melo-1, RRM domain-containing protein, Caenorhabditis elegans

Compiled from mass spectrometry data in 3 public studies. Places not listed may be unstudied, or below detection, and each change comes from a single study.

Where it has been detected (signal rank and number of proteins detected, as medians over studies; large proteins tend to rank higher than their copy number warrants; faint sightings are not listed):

- whole organism; rank 3300 of 5200 (2 studies, 3200 to 3400)

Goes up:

- insoluble protein aggregates from Caenorhabditis elegans | day 6 vs day 0, wild type | 1.9-fold (n=3)

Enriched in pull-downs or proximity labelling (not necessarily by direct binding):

- oligo(dT) pull-downs from young adult wild-type Caenorhabditis elegans worms | UV-crosslinked vs non-crosslinked oligo(dT) capture, wild type | 25-fold (n=2)
- oligo(dT) pull-downs from young adult vhl-1(ok161) mutant Caenorhabditis elegans worms | UV-crosslinked vs non-crosslinked oligo(dT) capture, vhl-1(ok161) mutant | 16-fold (n=2)